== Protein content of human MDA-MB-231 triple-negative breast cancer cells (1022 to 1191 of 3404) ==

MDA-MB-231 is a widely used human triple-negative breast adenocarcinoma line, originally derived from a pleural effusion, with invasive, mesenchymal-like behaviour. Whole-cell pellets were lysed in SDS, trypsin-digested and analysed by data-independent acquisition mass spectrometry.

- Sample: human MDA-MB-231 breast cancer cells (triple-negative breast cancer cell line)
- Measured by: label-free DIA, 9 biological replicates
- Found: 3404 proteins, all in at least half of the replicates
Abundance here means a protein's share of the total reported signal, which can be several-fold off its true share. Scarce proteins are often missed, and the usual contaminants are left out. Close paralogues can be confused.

{"gene": "LMAN1", "accession": "P49257", "description": "Protein ERGIC-53", "share (ppm)": 140}
{"gene": "VMA21", "accession": "Q3ZAQ7", "description": "Vacuolar ATPase assembly integral membrane protein VMA21", "share (ppm)": 140}
{"gene": "DDAH2", "accession": "O95865", "description": "Putative hydrolase DDAH2", "share (ppm)": 140}
{"gene": "COPE", "accession": "O14579", "description": "Coatomer subunit epsilon", "share (ppm)": 140}
{"gene": "HDLBP", "accession": "Q00341", "description": "Vigilin", "share (ppm)": 140}
{"gene": "MGST1", "accession": "P10620", "description": "Microsomal glutathione S-transferase 1", "share (ppm)": 140}
{"gene": "HDAC1", "accession": "Q13547", "description": "Histone deacetylase 1", "share (ppm)": 140}
{"gene": "ACADVL", "accession": "P49748", "description": "Very long-chain specific acyl-CoA dehydrogenase, mitochondrial", "share (ppm)": 140}
{"gene": "CSNK1A1", "accession": "P48729", "description": "Casein kinase I isoform alpha", "share (ppm)": 140}
{"gene": "WBP2", "accession": "Q969T9", "description": "WW domain-binding protein 2", "share (ppm)": 140}
{"gene": "PGRMC2", "accession": "O15173", "description": "Membrane-associated progesterone receptor component 2", "share (ppm)": 140}
{"gene": "RANBP2", "accession": "P49792", "description": "E3 SUMO-protein ligase RanBP2", "share (ppm)": 140}
{"gene": "VASP", "accession": "P50552", "description": "Vasodilator-stimulated phosphoprotein", "share (ppm)": 140}
{"gene": "TPM1", "accession": "P09493", "description": "Tropomyosin alpha-1 chain", "share (ppm)": 140}
{"gene": "SYPL1", "accession": "Q16563", "description": "Synaptophysin-like protein 1", "share (ppm)": 140}
{"gene": "RPA2", "accession": "P15927", "description": "Replication protein A 32 kDa subunit", "share (ppm)": 140}
{"gene": "HSP90AA4P", "accession": "Q58FG1", "description": "Putative heat shock protein HSP 90-alpha A4", "share (ppm)": 140}
{"gene": "PITPNB", "accession": "P48739", "description": "Phosphatidylinositol transfer protein beta isoform", "share (ppm)": 140}
{"gene": "MEPCE", "accession": "Q7L2J0", "description": "7SK snRNA methylphosphate capping enzyme", "share (ppm)": 140}
{"gene": "DRG1", "accession": "Q9Y295", "description": "Developmentally-regulated GTP-binding protein 1", "share (ppm)": 140}
{"gene": "EIF3D", "accession": "O15371", "description": "Eukaryotic translation initiation factor 3 subunit D", "share (ppm)": 140}
{"gene": "TMX1", "accession": "Q9H3N1", "description": "Thioredoxin-related transmembrane protein 1", "share (ppm)": 140}
{"gene": "SF1", "accession": "Q15637", "description": "Splicing factor 1", "share (ppm)": 140}
{"gene": "EIF1AX", "accession": "P47813", "description": "Eukaryotic translation initiation factor 1A, X-chromosomal", "share (ppm)": 140}
{"gene": "UBE2K", "accession": "P61086", "description": "Ubiquitin-conjugating enzyme E2 K", "share (ppm)": 140}
{"gene": "HSD17B10", "accession": "Q99714", "description": "3-hydroxyacyl-CoA dehydrogenase type-2", "share (ppm)": 140}
{"gene": "EFTUD2", "accession": "Q15029", "description": "116 kDa U5 small nuclear ribonucleoprotein component", "share (ppm)": 140}
{"gene": "ECPAS", "accession": "Q5VYK3", "description": "Proteasome adapter and scaffold protein ECM29", "share (ppm)": 140}
{"gene": "MARS1", "accession": "P56192", "description": "Methionine--tRNA ligase, cytoplasmic", "share (ppm)": 140}
{"gene": "GSTM3", "accession": "P21266", "description": "Glutathione S-transferase Mu 3", "share (ppm)": 140}
{"gene": "IKBIP", "accession": "Q70UQ0", "description": "Inhibitor of nuclear factor kappa-B kinase-interacting protein", "share (ppm)": 140}
{"gene": "TUBGCP3", "accession": "Q96CW5", "description": "Gamma-tubulin complex component 3", "share (ppm)": 140}
{"gene": "RPL36AL", "accession": "Q969Q0", "description": "Ribosomal protein eL42-like", "share (ppm)": 140}
{"gene": "ABCE1", "accession": "P61221", "description": "ATP-binding cassette sub-family E member 1", "share (ppm)": 140}
{"gene": "GEMIN5", "accession": "Q8TEQ6", "description": "Gem-associated protein 5", "share (ppm)": 140}
{"gene": "PACSIN2", "accession": "Q9UNF0", "description": "Protein kinase C and casein kinase substrate in neurons protein 2", "share (ppm)": 140}
{"gene": "COPG2", "accession": "Q9UBF2", "description": "Coatomer subunit gamma-2", "share (ppm)": 140}
{"gene": "NXN", "accession": "Q6DKJ4", "description": "Nucleoredoxin", "share (ppm)": 140}
{"gene": "HIBADH", "accession": "P31937", "description": "3-hydroxyisobutyrate dehydrogenase, mitochondrial", "share (ppm)": 140}
{"gene": "SF3B3", "accession": "Q15393", "description": "Splicing factor 3B subunit 3", "share (ppm)": 140}
{"gene": "VPS28", "accession": "Q9UK41", "description": "Vacuolar protein sorting-associated protein 28 homolog", "share (ppm)": 140}
{"gene": "PRMT1", "accession": "Q99873", "description": "Protein arginine N-methyltransferase 1", "share (ppm)": 140}
{"gene": "KTN1", "accession": "Q86UP2", "description": "Kinectin", "share (ppm)": 140}
{"gene": "NCEH1", "accession": "Q6PIU2", "description": "Neutral cholesterol ester hydrolase 1", "share (ppm)": 140}
{"gene": "NRBP1", "accession": "Q9UHY1", "description": "Nuclear receptor-binding protein", "share (ppm)": 140}
{"gene": "PTPN1", "accession": "P18031", "description": "Tyrosine-protein phosphatase non-receptor type 1", "share (ppm)": 140}
{"gene": "CSTF2", "accession": "P33240", "description": "Cleavage stimulation factor subunit 2", "share (ppm)": 140}
{"gene": "HSD17B12", "accession": "Q53GQ0", "description": "Very-long-chain 3-oxoacyl-CoA reductase", "share (ppm)": 140}
{"gene": "HNRNPA0", "accession": "Q13151", "description": "Heterogeneous nuclear ribonucleoprotein A0", "share (ppm)": 140}
{"gene": "ARF6", "accession": "P62330", "description": "ADP-ribosylation factor 6", "share (ppm)": 140}
{"gene": "TSPO", "accession": "P30536", "description": "Translocator protein", "share (ppm)": 140}
{"gene": "TACSTD2", "accession": "P09758", "description": "Tumor-associated calcium signal transducer 2", "share (ppm)": 130}
{"gene": "REXO2", "accession": "Q9Y3B8", "description": "Oligoribonuclease, mitochondrial", "share (ppm)": 130}
{"gene": "UBE2V2", "accession": "Q15819", "description": "Ubiquitin-conjugating enzyme E2 variant 2", "share (ppm)": 130}
{"gene": "TOMM40", "accession": "O96008", "description": "Mitochondrial import receptor subunit TOM40 homolog", "share (ppm)": 130}
{"gene": "PPP1CB", "accession": "P62140", "description": "Serine/threonine-protein phosphatase PP1-beta catalytic subunit", "share (ppm)": 130}
{"gene": "COX6C", "accession": "P09669", "description": "Cytochrome c oxidase subunit 6C", "share (ppm)": 130}
{"gene": "ETFB", "accession": "P38117", "description": "Electron transfer flavoprotein subunit beta", "share (ppm)": 130}
{"gene": "ABCD3", "accession": "P28288", "description": "ATP-binding cassette sub-family D member 3", "share (ppm)": 130}
{"gene": "TOMM20", "accession": "Q15388", "description": "Mitochondrial import receptor subunit TOM20 homolog", "share (ppm)": 130}
{"gene": "NUP205", "accession": "Q92621", "description": "Nuclear pore complex protein Nup205", "share (ppm)": 130}
{"gene": "COMT", "accession": "P21964", "description": "Catechol O-methyltransferase", "share (ppm)": 130}
{"gene": "TOLLIP", "accession": "Q9H0E2", "description": "Toll-interacting protein", "share (ppm)": 130}
{"gene": "RAD23A", "accession": "P54725", "description": "UV excision repair protein RAD23 homolog A", "share (ppm)": 130}
{"gene": "PSMD7", "accession": "P51665", "description": "26S proteasome non-ATPase regulatory subunit 7", "share (ppm)": 130}
{"gene": "SNX6", "accession": "Q9UNH7", "description": "Sorting nexin-6", "share (ppm)": 130}
{"gene": "NANS", "accession": "Q9NR45", "description": "N-acetylneuraminate-9-phosphate synthase", "share (ppm)": 130}
{"gene": "SNRPD1", "accession": "P62314", "description": "Small nuclear ribonucleoprotein Sm D1", "share (ppm)": 130}
{"gene": "LYPLA2", "accession": "O95372", "description": "Acyl-protein thioesterase 2", "share (ppm)": 130}
{"gene": "MID1", "accession": "O15344", "description": "E3 ubiquitin-protein ligase Midline-1", "share (ppm)": 130}
{"gene": "ARPC1A", "accession": "Q92747", "description": "Actin-related protein 2/3 complex subunit 1A", "share (ppm)": 130}
{"gene": "ATP5PB", "accession": "P24539", "description": "ATP synthase peripheral stalk subunit b, mitochondrial", "share (ppm)": 130}
{"gene": "NAXE", "accession": "Q8NCW5", "description": "NAD(P)H-hydrate epimerase", "share (ppm)": 130}
{"gene": "LYAR", "accession": "Q9NX58", "description": "Cell growth-regulating nucleolar protein", "share (ppm)": 130}
{"gene": "ADGRE5", "accession": "P48960", "description": "Adhesion G protein-coupled receptor E5", "share (ppm)": 130}
{"gene": "RAB11FIP1", "accession": "Q6WKZ4", "description": "Rab11 family-interacting protein 1", "share (ppm)": 130}
{"gene": "MCM6", "accession": "Q14566", "description": "DNA replication licensing factor MCM6", "share (ppm)": 130}
{"gene": "RAB9A", "accession": "P51151", "description": "Ras-related protein Rab-9A", "share (ppm)": 130}
{"gene": "GNA11", "accession": "P29992", "description": "Guanine nucleotide-binding protein subunit alpha-11", "share (ppm)": 130}
{"gene": "RTRAF", "accession": "Q9Y224", "description": "RNA transcription, translation and transport factor protein", "share (ppm)": 130}
{"gene": "MARCKSL1", "accession": "P49006", "description": "MARCKS-related protein", "share (ppm)": 130}
{"gene": "PSAT1", "accession": "Q9Y617", "description": "Phosphoserine aminotransferase", "share (ppm)": 130}
{"gene": "SMC3", "accession": "Q9UQE7", "description": "Structural maintenance of chromosomes protein 3", "share (ppm)": 130}
{"gene": "SRP68", "accession": "Q9UHB9", "description": "Signal recognition particle subunit SRP68", "share (ppm)": 130}
{"gene": "ADRM1", "accession": "Q16186", "description": "Proteasomal ubiquitin receptor ADRM1", "share (ppm)": 130}
{"gene": "CD47", "accession": "Q08722", "description": "Leukocyte surface antigen CD47", "share (ppm)": 130}
{"gene": "DDX1", "accession": "Q92499", "description": "ATP-dependent RNA helicase DDX1", "share (ppm)": 130}
{"gene": "TOP2A", "accession": "P11388", "description": "DNA topoisomerase 2-alpha", "share (ppm)": 130}
{"gene": "CD82", "accession": "P27701", "description": "CD82 antigen", "share (ppm)": 130}
{"gene": "RPL38", "accession": "P63173", "description": "Large ribosomal subunit protein eL38", "share (ppm)": 130}
{"gene": "MCM5", "accession": "P33992", "description": "DNA replication licensing factor MCM5", "share (ppm)": 130}
{"gene": "COLGALT1", "accession": "Q8NBJ5", "description": "Procollagen galactosyltransferase 1", "share (ppm)": 130}
{"gene": "MCTS1", "accession": "Q9ULC4", "description": "Malignant T-cell-amplified sequence 1", "share (ppm)": 130}
{"gene": "SF3A1", "accession": "Q15459", "description": "Splicing factor 3A subunit 1", "share (ppm)": 130}
{"gene": "DCTN1", "accession": "Q14203", "description": "Dynactin subunit 1", "share (ppm)": 130}
{"gene": "LMAN2", "accession": "Q12907", "description": "Vesicular integral-membrane protein VIP36", "share (ppm)": 130}
{"gene": "EPB41L2", "accession": "O43491", "description": "Band 4.1-like protein 2", "share (ppm)": 130}
{"gene": "PDLIM4", "accession": "P50479", "description": "PDZ and LIM domain protein 4", "share (ppm)": 130}
{"gene": "MRTO4", "accession": "Q9UKD2", "description": "mRNA turnover protein 4 homolog", "share (ppm)": 130}
{"gene": "MAGOH/MAGOHB", "accession": "P61326", "description": "Protein mago nashi homolog", "share (ppm)": 130}
{"gene": "MCM3", "accession": "P25205", "description": "DNA replication licensing factor MCM3", "share (ppm)": 130}
{"gene": "PPIF", "accession": "P30405", "description": "Peptidyl-prolyl cis-trans isomerase F, mitochondrial", "share (ppm)": 130}
{"gene": "EMD", "accession": "P50402", "description": "Emerin", "share (ppm)": 130}
{"gene": "ARFGAP3", "accession": "Q9NP61", "description": "ADP-ribosylation factor GTPase-activating protein 3", "share (ppm)": 130}
{"gene": "ABCF1", "accession": "Q8NE71", "description": "ATP-binding cassette sub-family F member 1", "share (ppm)": 130}
{"gene": "LRRC47", "accession": "Q8N1G4", "description": "Leucine-rich repeat-containing protein 47", "share (ppm)": 130}
{"gene": "ITGB4", "accession": "P16144", "description": "Integrin beta-4", "share (ppm)": 130}
{"gene": "SDCBP", "accession": "O00560", "description": "Syntenin-1", "share (ppm)": 130}
{"gene": "VDAC3", "accession": "Q9Y277", "description": "Non-selective voltage-gated ion channel VDAC3", "share (ppm)": 130}
{"gene": "PRPF19", "accession": "Q9UMS4", "description": "Pre-mRNA-processing factor 19", "share (ppm)": 130}
{"gene": "DDX39A", "accession": "O00148", "description": "ATP-dependent RNA helicase DDX39A", "share (ppm)": 130}
{"gene": "MCMBP", "accession": "Q9BTE3", "description": "Mini-chromosome maintenance complex-binding protein", "share (ppm)": 130}
{"gene": "NMT1", "accession": "P30419", "description": "Glycylpeptide N-tetradecanoyltransferase 1", "share (ppm)": 130}
{"gene": "ATP5MG", "accession": "O75964", "description": "ATP synthase F(0) complex subunit g, mitochondrial", "share (ppm)": 130}
{"gene": "BAG6", "accession": "P46379", "description": "Large proline-rich protein BAG6", "share (ppm)": 130}
{"gene": "U2AF1", "accession": "Q01081", "description": "Splicing factor U2AF 35 kDa subunit", "share (ppm)": 130}
{"gene": "COX6B1", "accession": "P14854", "description": "Cytochrome c oxidase subunit 6B1", "share (ppm)": 130}
{"gene": "CLPP", "accession": "Q16740", "description": "ATP-dependent Clp protease proteolytic subunit, mitochondrial", "share (ppm)": 130}
{"gene": "SMNDC1", "accession": "O75940", "description": "Survival of motor neuron-related-splicing factor 30", "share (ppm)": 130}
{"gene": "TACO1", "accession": "Q9BSH4", "description": "Translational activator of cytochrome c oxidase 1", "share (ppm)": 130}
{"gene": "MAPK14", "accession": "Q16539", "description": "Mitogen-activated protein kinase 14", "share (ppm)": 130}
{"gene": "CTSZ", "accession": "Q9UBR2", "description": "Cathepsin Z", "share (ppm)": 130}
{"gene": "TARDBP", "accession": "Q13148", "description": "TAR DNA-binding protein 43", "share (ppm)": 130}
{"gene": "CAVIN3", "accession": "Q969G5", "description": "Caveolae-associated protein 3", "share (ppm)": 120}
{"gene": "GNE", "accession": "Q9Y223", "description": "Bifunctional UDP-N-acetylglucosamine 2-epimerase/N-acetylmannosamine kinase", "share (ppm)": 120}
{"gene": "UGGT1", "accession": "Q9NYU2", "description": "UDP-glucose:glycoprotein glucosyltransferase 1", "share (ppm)": 120}
{"gene": "CD55", "accession": "P08174", "description": "Complement decay-accelerating factor", "share (ppm)": 120}
{"gene": "SNRPB2", "accession": "P08579", "description": "U2 small nuclear ribonucleoprotein B''", "share (ppm)": 120}
{"gene": "OGDH", "accession": "Q02218", "description": "2-oxoglutarate dehydrogenase complex component E1", "share (ppm)": 120}
{"gene": "ACSS2", "accession": "Q9NR19", "description": "Acetyl-coenzyme A synthetase, cytoplasmic", "share (ppm)": 120}
{"gene": "AP2A1", "accession": "O95782", "description": "AP-2 complex subunit alpha-1", "share (ppm)": 120}
{"gene": "SNAP29", "accession": "O95721", "description": "Synaptosomal-associated protein 29", "share (ppm)": 120}
{"gene": "RHOG", "accession": "P84095", "description": "Rho-related GTP-binding protein RhoG", "share (ppm)": 120}
{"gene": "PUF60", "accession": "Q9UHX1", "description": "Poly(U)-binding-splicing factor PUF60", "share (ppm)": 120}
{"gene": "PML", "accession": "P29590", "description": "Protein PML", "share (ppm)": 120}
{"gene": "MACF1", "accession": "Q9UPN3", "description": "Microtubule-actin cross-linking factor 1, isoforms 1/2/3/4/5", "share (ppm)": 120}
{"gene": "GSTK1", "accession": "Q9Y2Q3", "description": "Glutathione S-transferase kappa 1", "share (ppm)": 120}
{"gene": "LDLR", "accession": "P01130", "description": "Low-density lipoprotein receptor", "share (ppm)": 120}
{"gene": "SNRNP200", "accession": "O75643", "description": "U5 small nuclear ribonucleoprotein 200 kDa helicase", "share (ppm)": 120}
{"gene": "AIMP2", "accession": "Q13155", "description": "Aminoacyl tRNA synthase complex-interacting multifunctional protein 2", "share (ppm)": 120}
{"gene": "HSPA4L", "accession": "O95757", "description": "Heat shock 70 kDa protein 4L", "share (ppm)": 120}
{"gene": "MCM7", "accession": "P33993", "description": "DNA replication licensing factor MCM7", "share (ppm)": 120}
{"gene": "ITGA2", "accession": "P17301", "description": "Integrin alpha-2", "share (ppm)": 120}
{"gene": "GSS", "accession": "P48637", "description": "Glutathione synthetase", "share (ppm)": 120}
{"gene": "IARS2", "accession": "Q9NSE4", "description": "Isoleucine--tRNA ligase, mitochondrial", "share (ppm)": 120}
{"gene": "ESD", "accession": "P10768", "description": "S-formylglutathione hydrolase", "share (ppm)": 120}
{"gene": "RNF214", "accession": "Q8ND24", "description": "RING finger protein 214", "share (ppm)": 120}
{"gene": "PLOD3", "accession": "O60568", "description": "Multifunctional procollagen lysine hydroxylase and glycosyltransferase LH3", "share (ppm)": 120}
{"gene": "DAZAP1", "accession": "Q96EP5", "description": "DAZ-associated protein 1", "share (ppm)": 120}
{"gene": "SFXN3", "accession": "Q9BWM7", "description": "Sideroflexin-3", "share (ppm)": 120}
{"gene": "EHD2", "accession": "Q9NZN4", "description": "EH domain-containing protein 2", "share (ppm)": 120}
{"gene": "UBA6", "accession": "A0AVT1", "description": "Ubiquitin-like modifier-activating enzyme 6", "share (ppm)": 120}
{"gene": "EXOSC9", "accession": "Q06265", "description": "Exosome complex component RRP45", "share (ppm)": 120}
{"gene": "KPNA6", "accession": "O60684", "description": "Importin subunit alpha-7", "share (ppm)": 120}
{"gene": "SPR", "accession": "P35270", "description": "Sepiapterin reductase", "share (ppm)": 120}
{"gene": "RCC1", "accession": "P18754", "description": "Regulator of chromosome condensation", "share (ppm)": 120}
{"gene": "HEBP1", "accession": "Q9NRV9", "description": "Heme-binding protein 1", "share (ppm)": 120}
{"gene": "BLVRA", "accession": "P53004", "description": "Biliverdin reductase A", "share (ppm)": 120}
{"gene": "MCM4", "accession": "P33991", "description": "DNA replication licensing factor MCM4", "share (ppm)": 120}
{"gene": "SF3A3", "accession": "Q12874", "description": "Splicing factor 3A subunit 3", "share (ppm)": 120}
{"gene": "AP2S1", "accession": "P53680", "description": "AP-2 complex subunit sigma", "share (ppm)": 120}
{"gene": "ATP5F1D", "accession": "P30049", "description": "ATP synthase F(1) complex subunit delta, mitochondrial", "share (ppm)": 120}
{"gene": "CTPS1", "accession": "P17812", "description": "CTP synthase 1", "share (ppm)": 120}
{"gene": "ACSL4", "accession": "O60488", "description": "Long-chain-fatty-acid--CoA ligase 4", "share (ppm)": 120}
{"gene": "LSM3", "accession": "P62310", "description": "U6 snRNA-associated Sm-like protein LSm3", "share (ppm)": 120}
{"gene": "TFAM", "accession": "Q00059", "description": "Transcription factor A, mitochondrial", "share (ppm)": 120}
{"gene": "UCHL3", "accession": "P15374", "description": "Ubiquitin carboxyl-terminal hydrolase isozyme L3", "share (ppm)": 120}
{"gene": "NOP58", "accession": "Q9Y2X3", "description": "Nucleolar protein 58", "share (ppm)": 120}
{"gene": "SUPT16H", "accession": "Q9Y5B9", "description": "FACT complex subunit SPT16", "share (ppm)": 120}
{"gene": "GGPS1", "accession": "O95749", "description": "Geranylgeranyl pyrophosphate synthase", "share (ppm)": 120}